Proteins in extracellular vesicles from human PANC-1 pancreatic cancer cells with intact HuR (1 to 253 of 2535)

Extracellular vesicles were collected from the conditioned medium of the human pancreatic ductal adenocarcinoma line PANC-1 after 48 hours in medium with vesicle-depleted serum. They were isolated by size-exclusion chromatography and pelleted by ultracentrifugation. These are control cells carrying a scrambled CRISPR guide, so the RNA-binding protein HuR (ELAVL1), which stabilizes and promotes translation of many AU-rich transcripts, is still present. The vesicle protein cargo was measured by isobaric-tag mass spectrometry.

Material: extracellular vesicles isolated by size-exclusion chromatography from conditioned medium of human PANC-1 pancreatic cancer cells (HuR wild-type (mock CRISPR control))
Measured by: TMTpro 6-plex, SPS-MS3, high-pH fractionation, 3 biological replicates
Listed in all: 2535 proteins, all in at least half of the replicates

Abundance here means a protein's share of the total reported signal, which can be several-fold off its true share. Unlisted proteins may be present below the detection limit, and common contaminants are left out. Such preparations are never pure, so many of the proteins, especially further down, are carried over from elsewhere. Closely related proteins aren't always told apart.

Symbol	Description	Share (ppm)	Annotated in
HSPG2	Basement membrane-specific heparan sulfate proteoglycan core protein	54000	secreted and extracellular space
MFGE8	Lactadherin	19000	membrane and secreted
AHNAK	Neuroblast differentiation-associated protein AHNAK	16000	nucleus
ANPEP	Aminopeptidase N	15000	cell membrane
ACTN4	Alpha-actinin-4	15000	nucleus and cytoplasm
COL18A1	Collagen alpha-1(XVIII) chain	14000	secreted and extracellular space
MSN	Moesin	13000	cell membrane and cytoplasm
LAMA5	Laminin subunit alpha-5	13000	secreted and extracellular space
ANXA2	Annexin A2	11000	secreted and extracellular space
ACTB	Actin, cytoplasmic 1	11000	cytoplasm and cytoskeleton
ITGB1	Integrin beta-1	9800	cell membrane and cell projection
LAMC1	Laminin subunit gamma-1	9600	secreted and extracellular space
CD44	CD44 antigen	8800	cell membrane and cell projection
LAMB1	Laminin subunit beta-1	8600	secreted and extracellular space
UBA6	Ubiquitin-like modifier-activating enzyme 6	8200	
FLNA	Filamin-A	8100	cytoplasm and cell cortex
LOXL2	Lysyl oxidase homolog 2	7900	secreted and extracellular space
GAPDH	Glyceraldehyde-3-phosphate dehydrogenase	7600	cytoplasm and cytosol
MYH9	Myosin-9	7500	cytoplasm and cytoskeleton
AGRN	Agrin	6800	secreted and extracellular space
PKM	Pyruvate kinase PKM	6400	cytoplasm and nucleus
HSPA8	Heat shock cognate 71 kDa protein	6200	cytoplasm and melanosome
MYOF	Myoferlin	6200	cell membrane and nucleus
FLNB	Filamin-B	6100	cytoplasm and cell cortex
MYO1B	Unconventional myosin-Ib	6100	
ITGA3	Integrin alpha-3	5700	cell membrane and cell projection
UBB	Polyubiquitin-B	5600	cytoplasm and nucleus
ITGA2	Integrin alpha-2	5500	membrane
ENO1	Alpha-enolase	5300	cytoplasm and cell membrane
EZR	Ezrin	5200	apical cell membrane and cell projection
VWA1	von Willebrand factor A domain-containing protein 1	5000	secreted and extracellular space
EEF2	Elongation factor 2	4700	cytoplasm and nucleus
TLN1	Talin-1	4700	cell projection and ruffle membrane
EPHA2	Ephrin type-A receptor 2	4700	cell membrane and cell projection
IQGAP1	Ras GTPase-activating-like protein IQGAP1	4600	cell membrane and nucleus
LGALS3BP	Galectin-3-binding protein	4500	secreted and extracellular space
THBS1	Thrombospondin-1	4400	secreted and cell surface
PPIA	Peptidyl-prolyl cis-trans isomerase A	4300	cytoplasm and secreted
HAPLN3	Hyaluronan and proteoglycan link protein 3	4200	secreted and extracellular space
ATP1A1	Sodium/potassium-transporting ATPase subunit alpha-1	4200	cell membrane and basolateral cell membrane
SLC3A2	Amino acid transporter heavy chain SLC3A2	4100	apical cell membrane and cell membrane
DYNC1H1	Cytoplasmic dynein 1 heavy chain 1	4000	cytoplasm and cytoskeleton
EEF1A1	Elongation factor 1-alpha 1	3900	cytoplasm and nucleus
TNC	Tenascin	3900	secreted and extracellular space
SLC16A3	Monocarboxylate transporter 4	3900	cell membrane and basolateral cell membrane
NT5E	5'-nucleotidase	3700	cell membrane
VCL	Vinculin	3600	cell membrane and cell junction
EPB41L2	Band 4.1-like protein 2	3500	cytoplasm and cytoskeleton
LRP1	Prolow-density lipoprotein receptor-related protein 1	3500	cell membrane and membrane
ABCC1	Multidrug resistance-associated protein 1	3400	cell membrane and basolateral cell membrane
PFN1	Profilin-1	3400	cytoplasm and cytoskeleton
PDCD6IP	Programmed cell death 6-interacting protein	3300	cytoplasm and cytosol
PLEC	Plectin	3300	cytoplasm and cytoskeleton
NID1	Nidogen-1	3300	secreted and extracellular space
RDX	Radixin	3100	cell membrane and cytoplasm
CFL1	Cofilin-1	3000	nucleus and cytoplasm
ALDOA	Fructose-bisphosphate aldolase A	3000	cytoplasm and myofibril
EGFR	Epidermal growth factor receptor	2900	cell membrane and endoplasmic reticulum
FASN	Fatty acid synthase	2800	cytoplasm and melanosome
CTNNA1	Catenin alpha-1	2700	cytoplasm and cytoskeleton
SEMA3C	Semaphorin-3C	2700	secreted
SDCBP	Syntenin-1	2600	cell junction and focal adhesion
ITGAV	Integrin alpha-V	2600	cell membrane and cell junction
CLTC	Clathrin heavy chain 1	2600	cytoplasmic vesicle membrane and membrane
BASP1	Brain acid soluble protein 1	2600	cell membrane and cell projection
TFRC	Transferrin receptor protein 1	2600	cell membrane and melanosome
MYO1C	Unconventional myosin-Ic	2500	cytoplasm and nucleus
CLDN4	Claudin-4	2500	cell junction and tight junction
APOE	Apolipoprotein E	2500	secreted and extracellular space
LDHA	L-lactate dehydrogenase A chain	2400	cytoplasm
LAMA2	Laminin subunit alpha-2	2400	secreted and extracellular space
H4C1	Histone H4	2400	nucleus and chromosome
PLS3	Plastin-3	2300	cytoplasm
FSCN1	Fascin	2300	cytoplasm and cytosol
FN1	Fibronectin	2200	secreted and extracellular space
BSG	Basigin	2200	melanosome and cell membrane
PGK1	Phosphoglycerate kinase 1	2200	cytoplasm and cytosol
CD109	CD109 antigen	2200	cell membrane
RAB10	Ras-related protein Rab-10	2100	cytoplasmic vesicle membrane and Golgi
CTNND1	Catenin delta-1	2000	cell junction and adherens junction
RAP1B	Ras-related protein Rap-1b	2000	cell membrane and cytoplasm
RACGAP1	Rac GTPase-activating protein 1	2000	nucleus and cytoplasm
EEF1G	Elongation factor 1-gamma	2000	
CD151	CD151 antigen	2000	cell membrane
CDC42	Cell division control protein 42 homolog	1900	cell membrane and cytoplasm
LGALS1	Galectin-1	1900	secreted and extracellular space
MYL6	Myosin light polypeptide 6	1900	
CD9	CD9 antigen	1900	cell membrane and membrane
ANXA5	Annexin A5	1900	
SPTAN1	Spectrin alpha chain, non-erythrocytic 1	1900	cytoplasm and cytoskeleton
NTN4	Netrin-4	1900	secreted and extracellular space
RAN	GTP-binding nuclear protein Ran	1800	nucleus and cytoplasm
SEPTIN2	Septin-2	1800	cytoplasm and cytoskeleton
CD59	CD59 glycoprotein	1800	cell membrane and secreted
KIF23	Kinesin-like protein KIF23	1800	nucleus and cytoplasm
G6PD	Glucose-6-phosphate 1-dehydrogenase	1800	cytoplasm and cytosol
RHOG	Rho-related GTP-binding protein RhoG	1700	cell membrane
EHD1	EH domain-containing protein 1	1600	recycling endosome membrane and early endosome membrane
AHCY	Adenosylhomocysteinase	1600	cytoplasm and melanosome
UTRN	Utrophin	1600	postsynaptic cell membrane and cytoplasm
RELN	Reelin	1600	secreted and extracellular space
ABCG2	Broad substrate specificity ATP-binding cassette transporter ABCG2	1600	cell membrane and apical cell membrane
CONT_073	cytokeratin 8 (version 1)	1600	
ACTN1	Alpha-actinin-1	1600	cytoplasm and cytoskeleton
EDIL3	EGF-like repeat and discoidin I-like domain-containing protein 3	1600	secreted
CALM1	Calmodulin-1	1600	cytoplasm and cytoskeleton
FAT1	Protocadherin Fat 1	1600	cell membrane and nucleus
WDR1	WD repeat-containing protein 1	1600	cytoplasm and cytoskeleton
RP2	Protein XRP2	1600	cell membrane and cell projection
CCT5	T-complex protein 1 subunit epsilon	1600	cytoplasm and cytoskeleton
FAT4	Protocadherin Fat 4	1600	membrane
YWHAE	14-3-3 protein epsilon	1500	nucleus and cytoplasm
ITGB3	Integrin beta-3	1500	cell membrane and cell projection
CNP	2',3'-cyclic-nucleotide 3'-phosphodiesterase	1500	membrane and melanosome
VIM	Vimentin	1500	cytoplasm and cytoskeleton
HSP90AB1	Heat shock protein HSP 90-beta	1500	cytoplasm and melanosome
GNA13	Guanine nucleotide-binding protein subunit alpha-13	1500	cell membrane and melanosome
ITGA6	Integrin alpha-6	1500	cell membrane
SLC12A7	Solute carrier family 12 member 7	1500	cell membrane
CORO1C	Coronin-1C	1500	cell membrane and cell projection
STOM	Stomatin	1500	cell membrane and cytoplasm
PGAM1	Phosphoglycerate mutase 1	1500	
AFDN	Afadin	1400	cell junction and adherens junction
LAMB2	Laminin subunit beta-2	1400	secreted and extracellular space
SPTBN1	Spectrin beta chain, non-erythrocytic 1	1400	cytoplasm and cytoskeleton
CAV1	Caveolin-1	1400	Golgi and cell membrane
JUP	Junction plakoglobin	1400	cell junction and adherens junction
ATP2B1	Plasma membrane calcium-transporting ATPase 1	1400	cell membrane and basolateral cell membrane
GNAS	Guanine nucleotide-binding protein G(s) subunit alpha isoforms XLas	1400	cell membrane and apical cell membrane
AKAP12	A-kinase anchor protein 12	1400	cytoplasm and cell cortex
HMCN1	Hemicentin-1	1400	secreted and extracellular space
PLXNB2	Plexin-B2	1300	cell membrane
CDCP1	CUB domain-containing protein 1	1300	cell membrane and secreted
GPRC5A	Retinoic acid-induced protein 3	1300	cell membrane and cytoplasmic vesicle membrane
CLIC1	Chloride intracellular channel protein 1	1300	nucleus and cytoplasm
VCP	Transitional endoplasmic reticulum ATPase	1300	cytoplasm and cytosol
LAMA4	Laminin subunit alpha-4	1300	secreted and extracellular space
RAB35	Ras-related protein Rab-35	1300	cell membrane and membrane
SLC1A5	Neutral amino acid transporter B(0)	1300	cell membrane and melanosome
CCT2	T-complex protein 1 subunit beta	1300	cytoplasm
DIP2B	Disco-interacting protein 2 homolog B	1300	cell projection and dendrite
ADAM10	Disintegrin and metalloproteinase domain-containing protein 10	1300	cell membrane and Golgi
TNS3	Tensin-3	1300	cell junction and focal adhesion
ECE1	Endothelin-converting enzyme 1	1200	cell membrane
CYFIP1	Cytoplasmic FMR1-interacting protein 1	1200	cytoplasm and perinuclear region
ITGB4	Integrin beta-4	1200	cell membrane and cell junction
SLC4A7	Sodium bicarbonate cotransporter 3	1200	basolateral cell membrane and apical cell membrane
PRDX1	Peroxiredoxin-1	1200	cytoplasm and melanosome
HSPA1A	Heat shock 70 kDa protein 1A	1200	cytoplasm and nucleus
YWHAZ	14-3-3 protein zeta/delta	1200	cytoplasm and melanosome
KRT18	Keratin, type I cytoskeletal 18	1200	nucleus and cytoplasm
CRABP2	Cellular retinoic acid-binding protein 2	1200	cytoplasm and endoplasmic reticulum
BAIAP2L1	BAR/IMD domain-containing adapter protein 2-like 1	1200	cytoplasm and cytoskeleton
MVP	Major vault protein	1200	cytoplasm and nucleus
DSTN	Destrin	1200	
ACSL4	Long-chain-fatty-acid--CoA ligase 4	1200	mitochondrion and peroxisome
PYGB	Glycogen phosphorylase, brain form	1200	
ATP2B4	Plasma membrane calcium-transporting ATPase 4	1200	cell membrane and cell projection
FLOT1	Flotillin-1	1200	cell membrane and endosome
TCP1	T-complex protein 1 subunit alpha	1100	cytoplasm and cytosol
NPTN	Neuroplastin	1100	cell membrane and postsynaptic density
CCT3	T-complex protein 1 subunit gamma	1100	cytoplasm
TSPAN4	Tetraspanin-4	1100	cell membrane
PRKDC	DNA-dependent protein kinase catalytic subunit	1100	nucleus and nucleolus
MARCKSL1	MARCKS-related protein	1100	cytoplasm and cytoskeleton
PARK7	Parkinson disease protein 7	1100	cell membrane and cytoplasm
COL6A2	Collagen alpha-2(VI) chain	1100	secreted and extracellular space
C3	Complement C3	1100	secreted and cell surface
TPI1	Triosephosphate isomerase	1100	cytoplasm
NCKAP1	Nck-associated protein 1	1100	cell membrane and cell projection
POSTN	Periostin	1100	Golgi and secreted
TARS1	Threonine--tRNA ligase 1, cytoplasmic	1100	cytoplasm
SEPTIN9	Septin-9	1100	cytoplasm and cytoskeleton
ARF1	ADP-ribosylation factor 1	1100	Golgi and synapse
P4HB	Protein disulfide-isomerase	1000	endoplasmic reticulum and melanosome
ILK	Scaffold protein ILK	1000	cell junction and focal adhesion
ATP1B1	Sodium/potassium-transporting ATPase subunit beta-1	1000	cell membrane and apical cell membrane
ACAN	Aggrecan core protein	1000	secreted and extracellular space
RAB7A	Ras-related protein Rab-7a	1000	cytoplasmic vesicle and phagosome membrane
RAC1	Ras-related C3 botulinum toxin substrate 1	1000	cell membrane and melanosome
LDHB	L-lactate dehydrogenase B chain	1000	cytoplasm and mitochondrion
ACLY	ATP-citrate synthase	1000	cytoplasm and cytosol
ARPC2	Actin-related protein 2/3 complex subunit 2	1000	cytoplasm and cytoskeleton
COL6A3	Collagen alpha-3(VI) chain	1000	secreted and extracellular space
NME2	Nucleoside diphosphate kinase B	1000	cytoplasm and cell projection
UBA1	Ubiquitin-like modifier-activating enzyme 1	990	cytoplasm and mitochondrion
PALS2	Protein PALS2	990	membrane
RAB8A	Ras-related protein Rab-8A	960	cell membrane and Golgi
ICAM1	Intercellular adhesion molecule 1	960	membrane
HSP90AA1	Heat shock protein HSP 90-alpha	960	nucleus and cytoplasm
PFKP	ATP-dependent 6-phosphofructokinase, platelet type	950	cytoplasm
ADGRE5	Adhesion G protein-coupled receptor E5	940	cell membrane and secreted
FLOT2	Flotillin-2	920	cell membrane and membrane
TUBB	Tubulin beta chain	920	cytoplasm and cytoskeleton
MYO6	Unconventional myosin-VI	920	Golgi and nucleus
RPL3	Large ribosomal subunit protein uL3	920	nucleus and nucleolus
CCT8	T-complex protein 1 subunit theta	920	cytoplasm and cytoskeleton
UGDH	UDP-glucose 6-dehydrogenase	910	
RAB1B	Ras-related protein Rab-1B	910	cytoplasm and membrane
CORO1B	Coronin-1B	900	cytoplasm and cytoskeleton
CCT7	T-complex protein 1 subunit eta	900	cytoplasm
GDI2	Rab GDP dissociation inhibitor beta	890	cytoplasm and membrane
RRAS	Ras-related protein R-Ras	890	cell membrane
RRAS2	Ras-related protein R-Ras2	890	cell membrane and Golgi
CAND1	Cullin-associated NEDD8-dissociated protein 1	880	cytoplasm and nucleus
MARCKS	Myristoylated alanine-rich C-kinase substrate	880	cell membrane and cytoplasm
COTL1	Coactosin-like protein	880	cytoplasm and cytoskeleton
NIBAN2	Protein Niban 2	880	cytoplasm and cytosol
GNAI2	Guanine nucleotide-binding protein G(i) subunit alpha-2	880	cytoplasm and cytoskeleton
RALA	Ras-related protein Ral-A	870	cell membrane and cleavage furrow
CCT4	T-complex protein 1 subunit delta	870	cytoplasm and melanosome
HSPA5	Endoplasmic reticulum chaperone BiP	870	endoplasmic reticulum and melanosome
STIP1	Stress-induced-phosphoprotein 1	870	cytoplasm and nucleus
ITGA5	Integrin alpha-5	850	cell membrane and cell junction
EPRS1	Bifunctional glutamate/proline--tRNA ligase	850	cytoplasm and cytosol
NF1	Neurofibromin	850	nucleus and nucleolus
GPI	Glucose-6-phosphate isomerase	850	cytoplasm and secreted
BAIAP2	BAR/IMD domain-containing adapter protein 2	850	cytoplasm and membrane
YWHAQ	14-3-3 protein theta	840	cytoplasm
SEPTIN7	Septin-7	840	cytoplasm and chromosome
RPS18	Small ribosomal subunit protein uS13	840	cytoplasm
FMNL2	Formin-like protein 2	830	cytoplasm
PSMD2	26S proteasome non-ATPase regulatory subunit 2	830	
KPNB1	Importin subunit beta-1	830	cytoplasm and nucleus
RALB	Ras-related protein Ral-B	830	cell membrane and midbody
GANAB	Neutral alpha-glucosidase AB	820	endoplasmic reticulum and Golgi
HLA-A	HLA class I histocompatibility antigen, A alpha chain	820	cell membrane and endoplasmic reticulum
ANO6	Anoctamin-6	810	cell membrane
RHEB	GTP-binding protein Rheb	810	endomembrane system and lysosome
TKT	Transketolase	810	
IPO7	Importin-7	800	cytoplasm and nucleus
CCT6A	T-complex protein 1 subunit zeta	800	cytoplasm
PRG4	Proteoglycan 4	800	secreted
CTTN	Src substrate cortactin	800	cytoplasm and cytoskeleton
GCN1	Stalled ribosome sensor GCN1	800	cytoplasm
PTK7	Inactive tyrosine-protein kinase 7	790	membrane and cell junction
ANLN	Anillin	790	nucleus and cytoplasm
RTN4	Reticulon-4	790	endoplasmic reticulum and cell membrane
GNA11	Guanine nucleotide-binding protein subunit alpha-11	790	cell membrane and cytoplasm
CTNNB1	Catenin beta-1	780	cytoplasm and nucleus
GSN	Gelsolin	770	cytoplasm and cytoskeleton
ITGB5	Integrin beta-5	770	cell membrane
PRSS23	Serine protease 23	760	secreted
NF2	Merlin	760	cell projection and filopodium membrane
SLC30A1	Proton-coupled zinc antiporter SLC30A1	760	cell membrane and basolateral cell membrane
ANXA11	Annexin A11	760	cytoplasm and melanosome
TGFBI	Transforming growth factor-beta-induced protein ig-h3	750	secreted and extracellular space
APMAP	Adipocyte plasma membrane-associated protein	750	membrane
CD63	CD63 antigen	750	cell membrane and lysosome
COL1A1	Collagen alpha-1(I) chain	750	secreted and extracellular space
THBS4	Thrombospondin-4	750	endoplasmic reticulum and sarcoplasmic reticulum
PDCD6	Programmed cell death protein 6	750	endoplasmic reticulum and cytoplasmic vesicle
KIF5B	Kinesin-1 heavy chain	750	cytoplasm and cytoskeleton

Basement-membrane and matrix proteins are prominent among the top entries, including perlecan (HSPG2), laminin alpha-5, beta-1 and gamma-1, collagen XVIII, agrin and tenascin, alongside typical vesicle membrane proteins such as lactadherin (MFGE8), aminopeptidase N, integrins beta-1, alpha-3 and alpha-2, and CD44. The values are each protein's percentage share of the total signal in the sample, not absolute amounts. Matrix proteins often co-isolate with vesicles in size-based preparations, so not all of them need be vesicle cargo. The cells were grown in serum that was depleted of vesicles but not protein-free, and serum proteins sharing peptides with human ones could add to some values.